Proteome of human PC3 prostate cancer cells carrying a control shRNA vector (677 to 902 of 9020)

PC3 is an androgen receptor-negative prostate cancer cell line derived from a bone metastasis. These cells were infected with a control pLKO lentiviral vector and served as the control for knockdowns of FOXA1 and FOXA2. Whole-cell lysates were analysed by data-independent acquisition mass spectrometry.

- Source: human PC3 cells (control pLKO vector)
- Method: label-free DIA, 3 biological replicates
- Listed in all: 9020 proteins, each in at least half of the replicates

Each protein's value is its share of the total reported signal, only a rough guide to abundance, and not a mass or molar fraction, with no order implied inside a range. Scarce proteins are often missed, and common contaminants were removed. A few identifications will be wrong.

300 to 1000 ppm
- ABCD3 ATP-binding cassette sub-family D member 3 [P28288]
- ACADM Medium-chain specific acyl-CoA dehydrogenase, mitochondrial [P11310]
- ACOT9 Acyl-coenzyme A thioesterase 9, mitochondrial [Q9Y305]
- ACOX1 Peroxisomal acyl-coenzyme A oxidase 1 [Q15067]
- ACSL3 Fatty acid CoA ligase Acsl3 [O95573]
- ACSL4 Long-chain-fatty-acid--CoA ligase 4 [O60488]
- AHSA1 Activator of 90 kDa heat shock protein ATPase homolog 1 [O95433]
- ALCAM CD166 antigen [Q13740]
- ALDH9A1 4-trimethylaminobutyraldehyde dehydrogenase [P49189]
- ALDOC Fructose-bisphosphate aldolase C [P09972]
- AP1G1 AP-1 complex subunit gamma-1 [O43747]
- APEH Acylamino-acid-releasing enzyme [P13798]
- APOBEC3C DNA dC->dU-editing enzyme APOBEC-3C [Q9NRW3]
- ARPC2 Actin-related protein 2/3 complex subunit 2 [O15144]
- ARPC5 Actin-related protein 2/3 complex subunit 5 [O15511]
- ATL3 Atlastin-3 [Q6DD88]
- ATP5F1D ATP synthase F(1) complex subunit delta, mitochondrial [P30049]
- BCL2L2 Bcl-2-like protein 2 [Q92843]
- BOLA2 BolA-like protein 2 [Q9H3K6]
- BZW1 eIF5-mimic protein 2 [Q7L1Q6]
- CAPG Macrophage-capping protein [P40121]
- CAPZA2 F-actin-capping protein subunit alpha-2 [P47755]
- CBX3 Chromobox protein homolog 3 [Q13185]
- CD44 CD44 antigen [P16070]
- CNBP CCHC-type zinc finger nucleic acid binding protein [P62633]
- CNN3 Calponin-3 [Q15417]
- CNPY2 Protein canopy homolog 2 [Q9Y2B0]
- COPB2 Coatomer subunit beta' [P35606]
- COPG1 Coatomer subunit gamma-1 [Q9Y678]
- CRYZ Quinone oxidoreductase [Q08257]
- CYP51A1 Lanosterol 14-alpha demethylase [Q16850]
- DCTN2 Dynactin subunit 2 [Q13561]
- DLST Dihydrolipoyllysine-residue succinyltransferase component of 2-oxoglutarate dehydrogenase complex, mitochondrial [P36957]
- DNM2 Dynamin-2 [P50570]
- DPYSL3 Dihydropyrimidinase-related protein 3 [Q14195]
- ECHS1 Enoyl-CoA hydratase, mitochondrial [P30084]
- ECI2 Enoyl-CoA delta isomerase 2 [O75521]
- EHD1 EH domain-containing protein 1 [Q9H4M9]
- EIF3G Eukaryotic translation initiation factor 3 subunit G [O75821]
- EIF4G2 Eukaryotic translation initiation factor 4 gamma 2 [P78344]
- ETFB Electron transfer flavoprotein subunit beta [P38117]
- FAF2 FAS-associated factor 2 [Q96CS3]
- FDPS Farnesyl pyrophosphate synthase [P14324]
- GDI1 Rab GDP dissociation inhibitor alpha [P31150]
- GLUD1 Glutamate dehydrogenase 1, mitochondrial [P00367]
- GRPEL1 GrpE protein homolog 1, mitochondrial [Q9HAV7]
- GSN Gelsolin [P06396]
- GSR Glutathione reductase, mitochondrial [P00390]
- HPGD 15-hydroxyprostaglandin dehydrogenase [NAD(+)] [P15428]
- HSPH1 Heat shock protein 105 kDa [Q92598]
- IDH1 Isocitrate dehydrogenase [NADP] cytoplasmic [O75874]
- IGBP1 Immunoglobulin-binding protein 1 [P78318]
- IMMT MICOS complex subunit MIC60 [Q16891]
- IPO7 Importin-7 [O95373]
- ITGA2 Integrin alpha-2 [P17301]
- ITGA6 Integrin alpha-6 [P23229]
- KARS1 Lysine--tRNA ligase [Q15046]
- KPNA6 Importin subunit alpha-7 [O60684]
- LONP1 Lon protease homolog, mitochondrial [P36776]
- LTA4H Leukotriene A-4 hydrolase [P09960]
- MAPRE1 Microtubule-associated protein RP/EB family member 1 [Q15691]
- MBNL1 Muscleblind-like protein 1 [Q9NR56]
- MGST2 Microsomal glutathione S-transferase 2 [Q99735]
- MTDH Protein LYRIC [Q86UE4]
- NDUFV2 NADH dehydrogenase [ubiquinone] flavoprotein 2, mitochondrial [P19404]
- NOMO2 BOS complex subunit NOMO2 [Q5JPE7]
- NOP2 28S rRNA (cytosine(4447)-C(5))-methyltransferase [P46087]
- NOP58 Nucleolar protein 58 [Q9Y2X3]
- PDCD6IP Programmed cell death 6-interacting protein [Q8WUM4]
- PIN1 Peptidyl-prolyl cis-trans isomerase NIMA-interacting 1 [Q13526]
- PODXL Podocalyxin [O00592]
- PSMD11 26S proteasome non-ATPase regulatory subunit 11 [O00231]
- PYCR1 Pyrroline-5-carboxylate reductase 1, mitochondrial [P32322]
- RAB6A Ras-related protein Rab-6A [P20340]
- RAD23B UV excision repair protein RAD23 homolog B [P54727]
- RANBP3 Ran-binding protein 3 [Q9H6Z4]
- ROCK2 Rho-associated protein kinase 2 [O75116]
- RPS6KA3 Ribosomal protein S6 kinase alpha-3 [P51812]
- SACM1L Phosphatidylinositol-3-phosphatase SAC1 [Q9NTJ5]
- SAFB Scaffold attachment factor B1 [Q15424]
- SARS1 Serine--tRNA ligase, cytoplasmic [P49591]
- SEPTIN11 Septin-11 [Q9NVA2]
- SF3B3 Splicing factor 3B subunit 3 [Q15393]
- SFXN1 Sideroflexin-1 [Q9H9B4]
- SLC25A11 Mitochondrial 2-oxoglutarate/malate carrier protein [Q02978]
- SLC25A4 ADP/ATP translocase 1 [P12235]
- SLC3A2 Amino acid transporter heavy chain SLC3A2 [P08195]
- SNRPA1 U2 small nuclear ribonucleoprotein A' [P09661]
- SNU13 NHP2-like protein 1 [P55769]
- SSR4 Translocon-associated protein subunit delta [P51571]
- SSRP1 FACT complex subunit SSRP1 [Q08945]
- ST13 Hsc70-interacting protein [P50502]
- STAT1 Signal transducer and activator of transcription 1-alpha/beta [P42224]
- SUPT16H FACT complex subunit SPT16 [Q9Y5B9]
- SURF4 Surfeit locus protein 4 [O15260]
- TECR Very-long-chain enoyl-CoA reductase [Q9NZ01]
- TES Testin [Q9UGI8]
- TM9SF3 Transmembrane 9 superfamily member 3 [Q9HD45]
- TNPO1 Transportin-1 [Q92973]
- TWF1 Twinfilin-1 [Q12792]
- TXNL1 Thioredoxin-like protein 1 [O43396]
- UFM1 Ubiquitin-fold modifier 1 [P61960]
- VKORC1 Vitamin K epoxide reductase complex subunit 1 [Q9BQB6]
- VPS35 Vacuolar protein sorting-associated protein 35 [Q96QK1]
- XRN2 5'-3' exoribonuclease 2 [Q9H0D6]

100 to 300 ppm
- ACO2 Aconitate hydratase, mitochondrial [Q99798]
- ADIRF Adipogenesis regulatory factor [Q15847]
- ADISSP Adipose-secreted signaling protein [Q9GZN8]
- AIMP1 Aminoacyl tRNA synthase complex-interacting multifunctional protein 1 [Q12904]
- ALDH18A1 Delta-1-pyrroline-5-carboxylate synthase [P54886]
- AP1M1 AP-1 complex subunit mu-1 [Q9BXS5]
- AP2M1 AP-2 complex subunit mu [Q96CW1]
- APMAP Adipocyte plasma membrane-associated protein [Q9HDC9]
- ARF6 ADP-ribosylation factor 6 [P62330]
- ARL6IP5 PRA1 family protein 3 [O75915]
- ATXN10 Ataxin-10 [Q9UBB4]
- BASP1 Brain acid soluble protein 1 [P80723]
- BCCIP BRCA2 and CDKN1A-interacting protein [Q9P287]
- BLVRB Flavin reductase (NADPH) [P30043]
- C1QBP Complement component 1 Q subcomponent-binding protein, mitochondrial [Q07021]
- CHORDC1 Cysteine and histidine-rich domain-containing protein 1 [Q9UHD1]
- CKAP4 Cytoskeleton-associated protein 4 [Q07065]
- CNDP2 Cytosolic non-specific dipeptidase [Q96KP4]
- COPZ1 Coatomer subunit zeta-1 [P61923]
- COX4I1 Cytochrome c oxidase subunit 4 isoform 1, mitochondrial [P13073]
- CSNK2B Casein kinase II subunit beta [P67870]
- CTNND1 Catenin delta-1 [O60716]
- DAZAP1 DAZ-associated protein 1 [Q96EP5]
- DBN1 Drebrin [Q16643]
- DDX17 Probable ATP-dependent RNA helicase DDX17 [Q92841]
- DEK Protein DEK [P35659]
- DNAJA2 DnaJ homolog subfamily A member 2 [O60884]
- DPY30 Protein dpy-30 homolog [Q9C005]
- DR1 Protein Dr1 [Q01658]
- DYNLL1 Dynein light chain 1, cytoplasmic [P63167]
- EIF3D Eukaryotic translation initiation factor 3 subunit D [O15371]
- EIF3I Eukaryotic translation initiation factor 3 subunit I [Q13347]
- EIF3J Eukaryotic translation initiation factor 3 subunit J [O75822]
- ELAVL2 ELAV-like protein 2 [Q12926]
- EMG1 Ribosomal RNA small subunit methyltransferase NEP1 [Q92979]
- ERH Enhancer of rudimentary homolog [P84090]
- ESD S-formylglutathione hydrolase [P10768]
- ETF1 Eukaryotic peptide chain release factor subunit 1 [P62495]
- FHL1 Four and a half LIM domains protein 1 [Q13642]
- GAA Lysosomal alpha-glucosidase [P10253]
- GALK1 Galactokinase [P51570]
- GCSH Glycine cleavage system H protein, mitochondrial [P23434]
- GLUL Glutamine synthetase [P15104]
- GNPDA1 Glucosamine-6-phosphate deaminase 1 [P46926]
- HLA-A HLA class I histocompatibility antigen, A alpha chain [P04439]
- HLA-B HLA class I histocompatibility antigen, B alpha chain [P01889]
- HMGB2 High mobility group protein B2 [P26583]
- HSD17B4 Peroxisomal multifunctional enzyme type 2 [P51659]
- IDI1 Isopentenyl-diphosphate Delta-isomerase 1 [Q13907]
- JPT1 Jupiter microtubule associated homolog 1 [Q9UK76]
- KTN1 Kinectin [Q86UP2]
- L2HGDH L-2-hydroxyglutarate dehydrogenase, mitochondrial [Q9H9P8]
- LACTB2 Endoribonuclease LACTB2 [Q53H82]
- LAMP1 Lysosome-associated membrane glycoprotein 1 [P11279]
- LGALS3 Galectin-3 [P17931]
- MARCKS Myristoylated alanine-rich C-kinase substrate [P29966]
- MBOAT7 Membrane-bound acylglycerophosphatidylinositol O-acyltransferase MBOAT7 [Q96N66]
- MCM5 DNA replication licensing factor MCM5 [P33992]
- MRPL12 Large ribosomal subunit protein bL12m [P52815]
- MSMP Prostate-associated microseminoprotein [Q1L6U9]
- MTA2 Metastasis-associated protein MTA2 [O94776]
- MTAP S-methyl-5'-thioadenosine phosphorylase [Q13126]
- MYBBP1A Myb-binding protein 1A [Q9BQG0]
- NAGK N-acetyl-D-glucosamine kinase [Q9UJ70]
- NDUFS8 NADH dehydrogenase [ubiquinone] iron-sulfur protein 8, mitochondrial [O00217]
- NIBAN2 Protein Niban 2 [Q96TA1]
- NIT2 Omega-amidase NIT2 [Q9NQR4]
- NSFL1C NSFL1 cofactor p47 [Q9UNZ2]
- NSUN2 RNA cytosine C(5)-methyltransferase NSUN2 [Q08J23]
- OGDH 2-oxoglutarate dehydrogenase complex component E1 [Q02218]
- PAFAH1B1 Platelet-activating factor acetylhydrolase IB subunit beta [P43034]
- PDCD6 Programmed cell death protein 6 [O75340]
- PFDN1 Prefoldin subunit 1 [O60925]
- PITPNB Phosphatidylinositol transfer protein beta isoform [P48739]
- PPIH Peptidyl-prolyl cis-trans isomerase H [O43447]
- PPP1CB Serine/threonine-protein phosphatase PP1-beta catalytic subunit [P62140]
- PPP4R1 Serine/threonine-protein phosphatase 4 regulatory subunit 1 [Q8TF05]
- PREP Prolyl endopeptidase [P48147]
- PSIP1 PC4 and SFRS1-interacting protein [O75475]
- PSMB3 Proteasome subunit beta type-3 [P49720]
- PSMB5 Proteasome subunit beta type-5 [P28074]
- PSMD12 26S proteasome non-ATPase regulatory subunit 12 [O00232]
- PSMD14 26S proteasome non-ATPase regulatory subunit 14 [O00487]
- PSMD3 26S proteasome non-ATPase regulatory subunit 3 [O43242]
- PSPC1 Paraspeckle component 1 [Q8WXF1]
- QARS1 Glutamine--tRNA ligase [P47897]
- QTRT1 Queuine tRNA-ribosyltransferase catalytic subunit 1 [Q9BXR0]
- RAP1B Ras-related protein Rap-1b [P61224]
- REXO2 Oligoribonuclease, mitochondrial [Q9Y3B8]
- RNPS1 RNA-binding protein with serine-rich domain 1 [Q15287]
- RPL21 Large ribosomal subunit protein eL21 [P46778]
- RPL32 Large ribosomal subunit protein eL32 [P62910]
- RPS6KA1 Ribosomal protein S6 kinase alpha-1 [Q15418]
- RTCB RNA-splicing ligase RtcB homolog [Q9Y3I0]
- RUVBL2 RuvB-like 2 [Q9Y230]
- S100P Protein S100-P [P25815]
- SART3 Spliceosome associated factor 3, U4/U6 recycling protein [Q15020]
- SCCPDH Saccharopine dehydrogenase-like oxidoreductase [Q8NBX0]
- SCYL1 N-terminal kinase-like protein [Q96KG9]
- SH3BGRL Adapter SH3BGRL [O75368]
- SLC4A7 Sodium bicarbonate cotransporter 3 [Q9Y6M7]
- SMCHD1 Structural maintenance of chromosomes flexible hinge domain-containing protein 1 [A6NHR9]
- SMS Spermine synthase [P52788]
- SMU1 WD40 repeat-containing protein SMU1 [Q2TAY7]
- SNRNP70 U1 small nuclear ribonucleoprotein 70 kDa [P08621]
- SORD Sorbitol dehydrogenase [Q00796]
- SPCS3 Signal peptidase complex subunit 3 [P61009]
- SRSF10 Serine/arginine-rich splicing factor 10 [O75494]
- TFAM Transcription factor A, mitochondrial [Q00059]
- THEM6 Protein THEM6 [Q8WUY1]
- THOC3 THO complex subunit 3 [Q96J01]
- TMED9 Transmembrane emp24 domain-containing protein 9 [Q9BVK6]
- TMEM263 Transmembrane protein 263 [Q8WUH6]
- TMPO Lamina-associated polypeptide 2, isoform alpha [P42166]
- TRMT112 Multifunctional methyltransferase subunit TRM112-like protein [Q9UI30]
- U2AF1 Splicing factor U2AF 35 kDa subunit [Q01081]
- UBQLN1 Ubiquilin-1 [Q9UMX0]
- UQCRFS1 Cytochrome b-c1 complex subunit Rieske, mitochondrial [P47985]
- VDAC3 Non-selective voltage-gated ion channel VDAC3 [Q9Y277]
- VPS4B Vacuolar protein sorting-associated protein 4B [O75351]
- YWHAH 14-3-3 protein eta [Q04917]